# Danio rerio hsc70 Heat shock cognate 70

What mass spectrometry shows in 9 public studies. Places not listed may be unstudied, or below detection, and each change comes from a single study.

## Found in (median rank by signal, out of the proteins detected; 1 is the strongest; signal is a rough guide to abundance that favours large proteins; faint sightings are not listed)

- PAC2 cells | no. 260 of 6400 (1 study)
- ventricle | no. 420 of 5000 (1 study)
- atrium | no. 540 of 5300 (1 study)
- sperm | no. 680 of 4700 (1 study)
- heart ventricle | no. 280 of 440 (1 study)
- eye | no. 700 of 2700 (1 study)
- larval trunk | no. 1800 of 5700 (1 study)
- liver | no. 2600 of 5200 (1 study)

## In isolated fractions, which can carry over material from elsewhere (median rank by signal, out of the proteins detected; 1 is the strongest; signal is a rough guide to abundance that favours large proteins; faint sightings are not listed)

- lens, cortex | no. 130 of 1600 (1 study)
- lens, nucleus | no. 140 of 1500 (1 study)
- brain, myelin | no. 120 of 480 (1 study)